**VIT_18s0072g01000 Dihydrolipoamide acetyltransferase component of pyruvate dehydrogenase complex, Vitis vinifera [F6GY10]**

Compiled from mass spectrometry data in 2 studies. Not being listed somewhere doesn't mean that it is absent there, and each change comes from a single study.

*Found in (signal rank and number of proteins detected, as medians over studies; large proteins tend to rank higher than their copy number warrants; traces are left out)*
young leaf (Vitis vinifera with Grapevine red blotch virus); #770 of 2400 (1 study)
young leaf; #1000 of 2400 (1 study)
leaf petiole (Vitis vinifera with Grapevine red blotch virus); #1500 of 4000 (1 study)
leaf petiole; #1500 of 3900 (1 study)
leaf (Vitis vinifera with Grapevine red blotch virus); #1700 of 3000 (1 study)
leaf; #1700 of 2900 (1 study)

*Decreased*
berry mesocarp of Niagara Rosada grapevine; post-veraison vs pre-veraison: quantified only in Pre-veraison (n=3)